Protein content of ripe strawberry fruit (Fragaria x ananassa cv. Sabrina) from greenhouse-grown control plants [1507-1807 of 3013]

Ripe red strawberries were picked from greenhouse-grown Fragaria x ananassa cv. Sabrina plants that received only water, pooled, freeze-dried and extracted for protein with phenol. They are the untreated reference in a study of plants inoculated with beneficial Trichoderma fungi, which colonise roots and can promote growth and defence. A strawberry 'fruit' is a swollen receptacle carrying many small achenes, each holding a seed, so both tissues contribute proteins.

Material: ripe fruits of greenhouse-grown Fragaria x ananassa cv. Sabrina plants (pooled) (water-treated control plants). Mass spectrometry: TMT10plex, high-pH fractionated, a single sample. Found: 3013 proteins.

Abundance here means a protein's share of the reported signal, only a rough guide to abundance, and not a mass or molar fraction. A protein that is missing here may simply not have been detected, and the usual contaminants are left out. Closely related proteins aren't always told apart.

1507. putative phosphotransferase with an alcohol group as acceptor, FAD-AMP lyase (cyclizing) (1358141357) from Rosa chinensis  0.013%
1508. putative acetylornithine transaminase (1358156093) from Rosa chinensis  0.013%
1509. putative aminoacyltransferase, E1 ubiquitin-activating enzyme (1358149110) from Rosa chinensis  0.013%
1510. NADPH-dependent aldehyde reductase 1, chloroplastic (1000981042) from Ricinus communis  0.013%
1511. cytochrome b5-like (1389782250) from Cynara cardunculus  0.013%
1512. isocitrate dehydrogenase (1226815078) from Spinacia oleracea  0.013%
1513. ubiquitin carboxyl-terminal hydrolase 3 (1366033059) from Rosa chinensis  0.013%
1514. eukaryotic initiation factor 4A-10 (1012218800) from Arachis duranensis  0.013%
1515. uncharacterized protein LOC112185417 (1365959863) from Rosa chinensis  0.013%
1516. eukaryotic translation initiation factor 3 subunit G-B-like isoform X1 (1150718361) from Asparagus officinalis  0.013%
1517. glutamine synthetase cytosolic isozyme 1-3 (1103921731) from Tarenaya hassleriana  0.013%
1518. AMP deaminase-like isoform X1 (1216277273) from Manihot esculenta  0.013%
1519. syntaxin-52-like (1366014984) from Rosa chinensis  0.013%
1520. uncharacterized protein LOC110636145 (1217004008) from Hevea brasiliensis  0.013%
1521. hypothetical protein CRG98_032912 (1305231677) from Punica granatum  0.013%
1522. alpha-1,4-glucan-protein synthase (802770665) from Jatropha curcas  0.013%
1523. porin voltage-dependent anion-selective channel protein (1407720616) from Passiflora edulis  0.013%
1524. exocyst complex component SEC10b (1365949272) from Rosa chinensis  0.013%
1525. hypothetical protein PRUPE_1G380500 (1139800081) from Prunus persica  0.013%
1526. acetyl-CoA acetyltransferase, cytosolic 1-like (1279012199) from Olea europaea  0.013%
1527. pirin-like protein (1365989179) from Rosa chinensis  0.013%
1528. protein DJ-1 homolog A-like (1229779218) from Momordica charantia  0.013%
1529. 3-oxoacyl-[acyl-carrier-protein] reductase 4-like (1279114786) from Olea europaea  0.013%
1530. putative fructose-bisphosphate aldolase (1358169320) from Rosa chinensis  0.013%
1531. stress-response A/B barrel domain-containing protein HS1 (1365993489) from Rosa chinensis  0.013%
1532. glutamate--tRNA ligase, cytoplasmic-like (1117557547) from Lupinus angustifolius  0.013%
1533. VHS domain-containing protein At3g16270 (1365961673) from Rosa chinensis  0.013%
1534. NADH dehydrogenase [ubiquinone] 1 alpha subcomplex subunit 6 (1365949758) from Rosa chinensis  0.013%
1535. putative beta-galactosidase (1358180936) from Rosa chinensis  0.013%
1536. Glutamate/phenylalanine/leucine/valine dehydrogenase (1201320990) from Macleaya cordata  0.013%
1537. putative ATP synthase, F0 complex, subunit G (1358172320) from Rosa chinensis  0.013%
1538. Protein disulfide-isomerase (1270983440) from Capsicum baccatum  0.013%
1539. mitochondrial-processing peptidase subunit alpha isoform X1 (1162571662) from Prunus persica  0.013%
1540. peroxisome biogenesis protein 19-2-like (1366053577) from Rosa chinensis  0.013%
1541. ruvB-like protein 1 isoform X1 (1366009096) from Rosa chinensis  0.013%
1542. ATP synthase subunit beta, mitochondrial (1365988507) from Rosa chinensis  0.013%
1543. hypothetical protein CQW23_00869 (1271039582) from Capsicum baccatum  0.013%
1544. Peptidase M48 (1137191229) from Corchorus capsularis  0.013%
1545. hypothetical protein APUTEX25_005033 (1503457641) from Auxenochlorella protothecoides  0.013%
1546. hypothetical protein PRUPE_3G313400 (1139786245) from Prunus persica  0.013%
1547. 2-oxoglutarate dehydrogenase, mitochondrial-like (1484857073) from Papaver somniferum  0.013%
1548. 3-phosphoglycerate kinase (1276262531) from Handroanthus impetiginosus  0.013%
1549. alcohol dehydrogenase class-3 (565433455) from Capsella rubella  0.013%
1550. pectin acetylesterase 8-like (1279779479) from Cucurbita moschata  0.013%
1551. putative adaptor protein complex AP-2, alpha subunit (1358158793) from Rosa chinensis  0.013%
1552. la-related protein 6B isoform X1 (1365966548) from Rosa chinensis  0.013%
1553. inosine-5'-monophosphate dehydrogenase 2-like (1344010339) from Quercus suber  0.013%
1554. dnaJ homolog subfamily C member 2-like (1333154879) from Cucurbita pepo  0.013%
1555. Pro_isomerase domain-containing protein (1130853488) from Cephalotus follicularis  0.013%
1556. uncharacterized protein LOC112169977 (1366020980) from Rosa chinensis  0.013%
1557. putative H/ACA ribonucleoprotein complex subunit 1-like protein 1 (1365980450) from Rosa chinensis  0.013%
1558. beta-hexosaminidase 1 (1365952596) from Rosa chinensis  0.012%
1559. magnesium-chelatase subunit ChlI, chloroplastic (1366007835) from Rosa chinensis  0.012%
1560. 5-methyltetrahydropteroyltriglutamate--homocysteine methyltransferase 2-like (1484716367) from Papaver somniferum  0.012%
1561. 60S ribosomal protein L17-2 (1353904018) from Prunus yedoensis  0.012%
1562. hypothetical protein GOBAR_AA04765 (1347719531) from Gossypium barbadense  0.012%
1563. nascent polypeptide-associated complex subunit alpha-like protein 1 (460407335) from Solanum lycopersicum  0.012%
1564. 3'(2'),5'-bisphosphate nucleotidase-like isoform X1 (1149698624) from Aegilops tauschii  0.012%
1565. phosphomannomutase (1340474987) from Lactuca sativa  0.012%
1566. fructose-bisphosphate aldolase 1, cytoplasmic (225440976) from Vitis vinifera  0.012%
1567. putative 3-deoxy-7-phosphoheptulonate synthase (1358147330) from Rosa chinensis  0.012%
1568. catalase isozyme 1 (1484728015) from Papaver somniferum  0.012%
1569. persulfide dioxygenase ETHE1 homolog, mitochondrial isoform X1 (1350186659) from Morus notabilis  0.012%
1570. serine carboxypeptidase-like 34 (1365991250) from Rosa chinensis  0.012%
1571. putative oxidoreductase (1358166887) from Rosa chinensis  0.012%
1572. hypothetical protein PRUPE_7G237000 (1139763131) from Prunus persica  0.012%
1573. putative transcription factor interactor and regulator LisH family (1358152644) from Rosa chinensis  0.012%
1574. putative pectinesterase (1358177269) from Rosa chinensis  0.012%
1575. putative calcium/calmodulin-dependent protein kinase CAMK-CDPK family (1358157343) from Rosa chinensis  0.012%
1576. putative homogentisate 1,2-dioxygenase (1358156625) from Rosa chinensis  0.012%
1577. hypothetical protein DY000_00006787 (1523403450) from Brassica cretica  0.012%
1578. pyrophosphate--fructose 6-phosphate 1-phosphotransferase subunit alpha-like (1389779189) from Cynara cardunculus  0.012%
1579. casein kinase 1-like protein 2 (1220061893) from Prunus avium  0.012%
1580. unnamed protein product (1516526377) from Brassica rapa  0.012%
1581. protein EXPORTIN 1A-like isoform X1 (1149747784) from Aegilops tauschii  0.012%
1582. acetyl-CoA acetyltransferase, cytosolic 1 (225447510) from Vitis vinifera  0.012%
1583. putative alcohol O-acetyltransferase (1358144683) from Rosa chinensis  0.012%
1584. hypothetical protein POPTR_005G044400 (1334319843) from Populus trichocarpa  0.012%
1585. putative integral membrane protein EMC3/TMCO1 (1358153809) from Rosa chinensis  0.012%
1586. hypothetical protein PRUPE_3G005000 (1139780908) from Prunus persica  0.012%
1587. hypothetical protein PRUPE_1G394300 (1139800307) from Prunus persica  0.012%
1588. 40S ribosomal protein S12-like (1365959305) from Rosa chinensis  0.012%
1589. putative RAB6-interacting golgin (1358169333) from Rosa chinensis  0.012%
1590. putative pyruvate dehydrogenase (acetyl-transferring) (1358184127) from Rosa chinensis  0.012%
1591. Fructose-bisphosphate aldolase, class-I (1338477974) from Trema orientale  0.012%
1592. peroxisomal and mitochondrial division factor 2-like (1365968706) from Rosa chinensis  0.012%
1593. clustered mitochondria protein isoform X1 (596055817) from Prunus persica  0.012%
1594. chaperonin CPN60-like 2, mitochondrial (1484738567) from Papaver somniferum  0.012%
1595. serine/threonine-protein kinase 16 (1220047966) from Prunus avium  0.012%
1596. hypothetical protein GOBAR_AA30014 (1347689260) from Gossypium barbadense  0.012%
1597. 60S ribosomal protein L34-1-like (1365996575) from Rosa chinensis  0.012%
1598. putative ribosomal protein L10e (1358185192) from Rosa chinensis  0.012%
1599. ATP-citrate synthase alpha chain protein 1 (1531813304) from Coffea eugenioides  0.012%
1600. 17.3 kDa class I heat shock protein-like (1216997725) from Hevea brasiliensis  0.012%
1601. ubiquitin carboxyl-terminal hydrolase 14 isoform X1 (1366000542) from Rosa chinensis  0.012%
1602. glutamine--tRNA ligase isoform X2 (1353890090) from Prunus yedoensis  0.012%
1603. putative NADPH:quinone reductase (1358150959) from Rosa chinensis  0.012%
1604. glyceraldehyde-3-phosphate-dehydrogenase (1375675162) from Salvia hispanica  0.012%
1605. putative oxidoreductase (1358159931) from Rosa chinensis  0.012%
1606. putative oxidoreductase (1358176467) from Rosa chinensis  0.012%
1607. spliceosome-associated protein 130 A (1012246277) from Arachis duranensis  0.012%
1608. COP1-interactive protein 1 isoform X1 (1366039193) from Rosa chinensis  0.012%
1609. T-complex protein 1 subunit eta (1340504700) from Lactuca sativa  0.012%
1610. probable aspartyl aminopeptidase (1366052659) from Rosa chinensis  0.012%
1611. putative purine-nucleoside phosphorylase (1358183915) from Rosa chinensis  0.012%
1612. ABC transporter F family member 4-like (1366025679) from Rosa chinensis  0.012%
1613. putative proton-exporting ATPase (1358141608) from Rosa chinensis  0.012%
1614. putative phosphoenolpyruvate carboxylase (1358172063) from Rosa chinensis  0.012%
1615. CBS domain-containing protein CBSCBSPB3-like (1484675488) from Papaver somniferum  0.012%
1616. uncharacterized protein LOC18102354 (1375886597) from Populus trichocarpa  0.012%
1617. NADP-dependent isocitrate dehydrogenase (1276246876) from Handroanthus impetiginosus  0.012%
1618. pyridoxine/pyridoxamine 5'-phosphate oxidase 1, chloroplastic (1366051135) from Rosa chinensis  0.012%
1619. UDP-glycosyltransferase 74B1-like (1365990642) from Rosa chinensis  0.012%
1620. ATP synthase CF1 alpha subunit (plastid) (1170968716) from Sibbaldia procumbens  0.012%
1621. eukaryotic initiation factor 4A-10 (950978655) from Vigna radiata  0.012%
1622. putative transcription factor Lambda-DB family (1358175683) from Rosa chinensis  0.012%
1623. protein YLS3-like (1366011586) from Rosa chinensis  0.012%
1624. 60S ribosomal protein L18-2-like (1111117335) from Nicotiana attenuata  0.012%
1625. CRAL-TRIO domain-containing protein (1387825626) from Artemisia annua  0.012%
1626. NHP2-like protein 1 (1365967866) from Rosa chinensis  0.012%
1627. serine/threonine-protein kinase STY13-like (1531843590) from Coffea eugenioides  0.012%
1628. putative target SNARE coiled-coil domain-containing protein (1358169044) from Rosa chinensis  0.012%
1629. uncharacterized protein LOC112174829 isoform X1 (1366032219) from Rosa chinensis  0.012%
1630. importin subunit alpha-2 (1353879016) from Prunus yedoensis  0.012%
1631. putative 3-dehydroquinate synthase (1358172900) from Rosa chinensis  0.012%
1632. choline-phosphate cytidylyltransferase 2 (731384640) from Vitis vinifera  0.012%
1633. Elongation factor 1-gamma 3 (1142846030) from Zea mays  0.012%
1634. ATP-citrate synthase alpha chain protein 2 isoform X1 (1228807579) from Helianthus annuus  0.012%
1635. annexin-like protein rj4-like (1335235479) from Trifolium pratense  0.012%
1636. myosin-17-like isoform X1 (1109235861) from Ipomoea nil  0.012%
1637. dynamin-2A (802688321) from Jatropha curcas  0.012%
1638. endoplasmin homolog (1109298898) from Ipomoea nil  0.012%
1639. putative K domain-containing protein (1358179067) from Rosa chinensis  0.012%
1640. putative mitochondrial carrier protein (1358146768) from Rosa chinensis  0.012%
1641. putative sec1-like protein (1358145701) from Rosa chinensis  0.012%
1642. phospholipase D alpha 1-like (1217022281) from Hevea brasiliensis  0.011%
1643. putative START-like domain, Bet v I type allergen (1358164860) from Rosa chinensis  0.011%
1644. probable calcium-binding protein CML13 (1366045775) from Rosa chinensis  0.011%
1645. uncharacterized protein LOC111461543 (1279814567) from Cucurbita moschata  0.011%
1646. phenylpropene reductase 3 (1167503387) from Malus domestica  0.011%
1647. SH3 domain-containing protein (1387790413) from Artemisia annua  0.011%
1648. mannosyl-oligosaccharide glucosidase GCS1-like isoform X1 (1219052761) from Chenopodium quinoa  0.011%
1649. isoaspartyl peptidase/L-asparaginase 1-like (1484791491) from Papaver somniferum  0.011%
1650. putative PH domain-containing protein (1358143367) from Rosa chinensis  0.011%
1651. 2-isopropylmalate synthase 2, chloroplastic-like (1204916964) from Herrania umbratica  0.011%
1652. aldo-keto reductase family 4 member C9-like (1162566280) from Prunus persica  0.011%
1653. NEDD8 ultimate buster 1 (1365966424) from Rosa chinensis  0.011%
1654. putative alpha-mannosidase (1353876136) from Prunus yedoensis  0.011%
1655. 60S ribosomal protein L14-2-like (1366026148) from Rosa chinensis  0.011%
1656. hypothetical protein PRUPE_8G143200 (1139756454) from Prunus persica  0.011%
1657. U1 small nuclear ribonucleoprotein A (1365974457) from Rosa chinensis  0.011%
1658. probable phosphoribosylformylglycinamidine synthase, chloroplastic/mitochondrial (731412938) from Vitis vinifera  0.011%
1659. uncharacterized protein LOC112186073 (1365961565) from Rosa chinensis  0.011%
1660. histone H2B variant (159488448) from Chlamydomonas reinhardtii  0.011%
1661. uncharacterized protein LOC112178981 isoform X2 (1365933193) from Rosa chinensis  0.011%
1662. NADP-dependent malic enzyme-like (747042817) from Sesamum indicum  0.011%
1663. leucine aminopeptidase 1 isoform X1 (1350249965) from Eutrema salsugineum  0.011%
1664. probable pectate lyase 20 (1269919122) from Durio zibethinus  0.011%
1665. alanine--tRNA ligase-like, partial (1227895483) from Carica papaya  0.011%
1666. elongation factor 1-gamma 2-like (1149760477) from Aegilops tauschii  0.011%
1667. hypothetical protein TanjilG_10093 (1102708223) from Lupinus angustifolius  0.011%
1668. proliferating cell nuclear antigen (1366010183) from Rosa chinensis  0.011%
1669. superoxide dismutase (1366012062) from Rosa chinensis  0.011%
1670. Sorbitol dehydrogenase (1315715972) from Dendrobium catenatum  0.011%
1671. putative plant seed peroxygenase (1358162272) from Rosa chinensis  0.011%
1672. uncharacterized protein LOC110759811 (1220062748) from Prunus avium  0.011%
1673. hypothetical protein GOBAR_AA04007 (1347720385) from Gossypium barbadense  0.011%
1674. Chaperonin Cpn60/TCP-1 (1201318950) from Macleaya cordata  0.011%
1675. putative linoleate 13S-lipoxygenase (1358165488) from Rosa chinensis  0.011%
1676. hypothetical protein GOBAR_DD23507 (1344105574) from Gossypium barbadense  0.011%
1677. Oxidoreductase FAD/NAD(P)-binding (1201306723) from Macleaya cordata  0.011%
1678. putative methyltransferase (1358172302) from Rosa chinensis  0.011%
1679. hypothetical protein PRUPE_6G235100 (1139768280) from Prunus persica  0.011%
1680. probable calcium-binding protein CML13 (1111048659) from Nicotiana attenuata  0.011%
1681. putative ribose-phosphate diphosphokinase (1358177597) from Rosa chinensis  0.011%
1682. myb-like protein X (1365960982) from Rosa chinensis  0.011%
1683. B-cell receptor-associated protein 31-like (1109290932) from Ipomoea nil  0.011%
1684. Peptidase M1, alanine aminopeptidase/leukotriene A4 hydrolase (1137211264) from Corchorus capsularis  0.011%
1685. isoflavone reductase homolog (1229766988) from Momordica charantia  0.011%
1686. hypothetical protein GOBAR_DD16530 (1344113182) from Gossypium barbadense  0.011%
1687. adenosine kinase 2 (1002244988) from Oryza sativa  0.011%
1688. probable prefoldin subunit 4 (1269939636) from Durio zibethinus  0.011%
1689. hypothetical protein COLO4_13418 (1137237808) from Corchorus olitorius  0.011%
1690. 15.7 kDa heat shock protein, peroxisomal (802732554) from Jatropha curcas  0.011%
1691. putative peptide-N(4)-(N-acetyl-beta-glucosaminyl)asparagine amidase (1358167388) from Rosa chinensis  0.011%
1692. UDP-sugar pyrophosphorylase (255558548) from Ricinus communis  0.011%
1693. putative tryptophan--tRNA ligase (1358145486) from Rosa chinensis  0.011%
1694. S-adenosyl homocysteinase, partial (1442830550) from Ulmus pumila  0.011%
1695. fumarate hydratase 1, mitochondrial-like (1227932817) from Carica papaya  0.011%
1696. Isocitrate dehydrogenase (1270983590) from Capsicum baccatum  0.011%
1697. protein disulfide isomerase-like 2-2 (1492256375) from Panicum miliaceum  0.011%
1698. putative peroxiredoxin (1358165092) from Rosa chinensis  0.011%
1699. COP9 signalosome 5A (1387813667) from Artemisia annua  0.011%
1700. putative aminomethyltransferase (1358153923) from Rosa chinensis  0.011%
1701. hypothetical protein CTI12_AA088830 (1387828076) from Artemisia annua  0.011%
1702. putative transcription factor WD40-like family (1358163902) from Rosa chinensis  0.011%
1703. putative transaldolase (1358143634) from Rosa chinensis  0.011%
1704. vesicle-associated membrane protein 713 (1366024771) from Rosa chinensis  0.011%
1705. eukaryotic translation initiation factor 4B2-like (1365989629) from Rosa chinensis  0.011%
1706. ER membrane protein complex subunit 8/9 homolog (1279795467) from Cucurbita moschata  0.011%
1707. protein disulfide-isomerase 5-2 (1366049667) from Rosa chinensis  0.011%
1708. hypothetical protein CUMW_002660 (1315973763) from Citrus unshiu  0.011%
1709. rubber elongation factor protein (1217027652) from Hevea brasiliensis  0.011%
1710. putative beta-galactosidase (1358175041) from Rosa chinensis  0.011%
1711. peroxidase 12 (595798226) from Prunus persica  0.011%
1712. ATP-dependent Clp protease proteolytic subunit-related protein 4, chloroplastic (1366049205) from Rosa chinensis  0.011%
1713. cytochrome c oxidase subunit 2 (mitochondrion) (1488175451) from Arabidopsis thaliana  0.011%
1714. E3 ubiquitin-protein ligase RGLG2-like (1365962836) from Rosa chinensis  0.011%
1715. ubiquitin carboxyl-terminal hydrolase 14 (1000952582) from Ricinus communis  0.011%
1716. importin-5-like (1269885575) from Durio zibethinus  0.011%
1717. protein transport protein Sec24-like At3g07100 (951025830) from Vigna radiata  0.011%
1718. hypothetical protein RchiOBHm_Chr7g0184441 (1358141976) from Rosa chinensis  0.011%
1719. unnamed protein product, partial (1516577880) from Brassica oleracea  0.011%
1720. cell division protein FtsZ homolog 2-1 chloroplastic-like (1353891909) from Prunus yedoensis  0.011%
1721. uncharacterized protein A4U43_C07F35700 (1141984076) from Asparagus officinalis  0.011%
1722. diaminopimelate epimerase, chloroplastic (1365979538) from Rosa chinensis  0.011%
1723. Methionine--tRNA ligase (1371513506) from Actinidia chinensis  0.011%
1724. probable cytosolic oligopeptidase A (1220098023) from Prunus avium  0.011%
1725. Reversibly glycosylated polypeptide family (1338457346) from Parasponia andersonii  0.011%
1726. putative sterol 24-C-methyltransferase (1358180272) from Rosa chinensis  0.011%
1727. UDP-D-apiose/UDP-D-xylose synthase 2 (1271040689) from Capsicum baccatum  0.011%
1728. putative armadillo-like helical protein (1358145368) from Rosa chinensis  0.011%
1729. Serine/threonine protein kinase (1338409750) from Parasponia andersonii  0.011%
1730. AP-1 complex subunit gamma-2-like isoform X1 (1365989294) from Rosa chinensis  0.011%
1731. BRISC and BRCA1-A complex member 2 isoform X1 (1366022217) from Rosa chinensis  0.01%
1732. tubulin beta-2 chain-like (1150699534) from Asparagus officinalis  0.01%
1733. putative terminal organelle assembly protein TopJ (1358168458) from Rosa chinensis  0.01%
1734. UTP--glucose-1-phosphate uridylyltransferase (802613770) from Jatropha curcas  0.01%
1735. hypothetical protein CCACVL1_04245 (1137236490) from Corchorus capsularis  0.01%
1736. putative START-like domain, Bet v I type allergen (1358164842) from Rosa chinensis  0.01%
1737. cytochrome b5 domain-containing protein RLF (1365945107) from Rosa chinensis  0.01%
1738. hypothetical protein AQUCO_00900755v1 (1273172701) from Aquilegia coerulea  0.01%
1739. ruBisCO large subunit-binding protein subunit beta, chloroplastic (356525839) from Glycine max  0.01%
1740. ubiquitin-conjugating enzyme E2 28-like (1149750307) from Aegilops tauschii  0.01%
1741. heat shock cognate 70 kDa protein-like (1492277310) from Panicum miliaceum  0.01%
1742. uncharacterized protein LOC112186289 (1365962054) from Rosa chinensis  0.01%
1743. beta-ureidopropionase (1366030816) from Rosa chinensis  0.01%
1744. 60S ribosomal protein L35-like (1269906333) from Durio zibethinus  0.01%
1745. phospholipase A-2-activating protein isoform X1 (1366025079) from Rosa chinensis  0.01%
1746. probable NAD(P)H dehydrogenase (quinone) FQR1-like 3 isoform X1 (1366009772) from Rosa chinensis  0.01%
1747. isoflavone reductase-like protein (1227901060) from Carica papaya  0.01%
1748. putative MALE GAMETOPHYTE DEFECTIVE 1 (1191682174) from Helianthus annuus  0.01%
1749. enolase (357145900) from Brachypodium distachyon  0.01%
1750. putative hydrolase, 3-cyanoalanine hydratase (1358158019) from Rosa chinensis  0.01%
1751. putative DnaJ domain-containing protein (1358175032) from Rosa chinensis  0.01%
1752. enoyl-[acyl-carrier-protein] reductase (1366010702) from Rosa chinensis  0.01%
1753. hypothetical protein TanjilG_01609 (1102690517) from Lupinus angustifolius  0.01%
1754. hypothetical protein PRUPE_1G130400 (1139795581) from Prunus persica  0.01%
1755. hypothetical protein PRUPE_3G300700 (1139786013) from Prunus persica  0.01%
1756. hypothetical protein TanjilG_20766 (1102693550) from Lupinus angustifolius  0.01%
1757. putative NAD(+) ADP-ribosyltransferase (1358169184) from Rosa chinensis  0.01%
1758. acetyl-CoA carboxylase 1-like (460414363) from Solanum lycopersicum  0.01%
1759. T-complex protein 1 subunit theta (568850832) from Citrus sinensis  0.01%
1760. fumarate hydratase 1, mitochondrial isoform X1 (1216232184) from Manihot esculenta  0.01%
1761. 1130862548 from Cephalotus follicularis  0.01%
1762. protein GID8 homolog (1431657956) from Arachis hypogaea  0.01%
1763. 40S ribosomal protein S6 (1365963177) from Rosa chinensis  0.01%
1764. glucose-induced degradation protein 8 homolog isoform X1 (567885045) from Citrus clementina  0.01%
1765. putative phosphotransferase with a phosphate group as acceptor (1358182538) from Rosa chinensis  0.01%
1766. SNARE-interacting protein KEULE (1366046364) from Rosa chinensis  0.01%
1767. putative armadillo-like helical protein (1358153774) from Rosa chinensis  0.01%
1768. patatin-like protein 2, partial (1365956171) from Rosa chinensis  0.01%
1769. 4-hydroxy-3-methylbut-2-enyl diphosphate reductase, chloroplastic (703097851) from Morus notabilis  0.01%
1770. hypothetical protein CBR_g47107 (1426007701) from Chara braunii  0.01%
1771. hypothetical protein GOBAR_DD01645 (1344128944) from Gossypium barbadense  0.01%
1772. putative non-specific protein-tyrosine kinase RLK-Pelle-RLCK-VIII family (1358163389) from Rosa chinensis  0.01%
1773. probable phospholipid hydroperoxide glutathione peroxidase (1366050155) from Rosa chinensis  0.01%
1774. actin-interacting protein 1-2 (1353890925) from Prunus yedoensis  0.01%
1775. uncharacterized protein LOC112164473 (1366006412) from Rosa chinensis  0.01%
1776. binding partner of ACD11 1-like (1366045311) from Rosa chinensis  0.01%
1777. putative oligopeptidase B (1358166983) from Rosa chinensis  0.01%
1778. hypothetical protein PRUPE_7G189500 (1139762327) from Prunus persica  0.01%
1779. uncharacterized protein LOC112201788 (1366000281) from Rosa chinensis  0.01%
1780. putative UVR domain-containing protein (1358145008) from Rosa chinensis  0.01%
1781. mannosyl-oligosaccharide 1,2-alpha-mannosidase MNS1 (1365964225) from Rosa chinensis  0.01%
1782. Inositol-phosphate phosphatase, partial (1445416553) from Mucuna pruriens  0.01%
1783. structural maintenance of chromosomes protein (1338452878) from Parasponia andersonii  0.01%
1784. fructokinase-1-like (1150747304) from Asparagus officinalis  0.01%
1785. Copper-resistance protein (1338472033) from Trema orientale  0.01%
1786. putative Heat shock protein 70 family (1358175624) from Rosa chinensis  0.01%
1787. serine carboxypeptidase-like 34 (1220050769) from Prunus avium  0.01%
1788. putative 6-phosphogluconolactonase chloroplastic-like (1335236715) from Trifolium pratense  0.01%
1789. Hexapep domain-containing protein/NTP_transferase domain-containing protein (1130837436) from Cephalotus follicularis  0.0099%
1790. putative proteasome component (PCI) domain, 26S proteasome regulatory subunit (1358150504) from Rosa chinensis  0.0099%
1791. nudix hydrolase 3 (729339455) from Tarenaya hassleriana  0.0099%
1792. elongation factor 1-beta-like (1340455988) from Lactuca sativa  0.0099%
1793. uncharacterized protein LOC110630153 (1216296304) from Manihot esculenta  0.0099%
1794. hypothetical protein CDL15_Pgr005590 (1208512677) from Punica granatum  0.0099%
1795. 26S proteasome non-ATPase regulatory subunit 12 homolog B-like (1229761394) from Momordica charantia  0.0099%
1796. putative peptidase M20 (1358169581) from Rosa chinensis  0.0099%
1797. T-complex protein 1 subunit zeta 1-like (1389757040) from Cynara cardunculus  0.0099%
1798. NADH--cytochrome b5 reductase 1 (1365978744) from Rosa chinensis  0.0099%
1799. GAMYB transcription factor (1338423839) from Parasponia andersonii  0.0098%
1800. S-adenosylmethionine synthase (1021471872) from Arachis ipaensis  0.0098%
1801. 26S proteasome regulatory subunit 6A homolog (1344071165) from Quercus suber  0.0098%
1802. remorin-like isoform X2 (1365933094) from Rosa chinensis  0.0098%
1803. unnamed protein product (1516602601) from Brassica oleracea  0.0098%
1804. leucine aminopeptidase 2, chloroplastic-like (1109292035) from Ipomoea nil  0.0098%
1805. sucrose synthase 2-like (1220040791) from Prunus avium  0.0098%
1806. monodehydroascorbate reductase (595803853) from Prunus persica  0.0098%
1807. glycine dehydrogenase (decarboxylating), mitochondrial-like (1279816729) from Cucurbita moschata  0.0098%